== Drosophila melanogaster HIP Hsc70-interacting protein 1 ==

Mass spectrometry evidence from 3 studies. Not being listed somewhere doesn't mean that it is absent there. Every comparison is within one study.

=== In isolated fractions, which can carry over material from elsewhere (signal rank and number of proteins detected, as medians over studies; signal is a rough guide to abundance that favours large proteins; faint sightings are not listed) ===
  brain, mitochondria	rank 550 of 2000 (1 study)

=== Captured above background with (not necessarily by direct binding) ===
  streptavidin pull-downs of biotinylated proteins from Drosophila S2 cells | dSTING-MiniTurbo pull-down vs EGFP control | 11-fold (n=6)
  streptavidin pull-downs from testes lysates of Drosophila expressing GFP nanobody-TurboID | Cmb:GFP with GFP nanobody-TurboID vs flies without Cmb:GFP | 2.6-fold (n=3)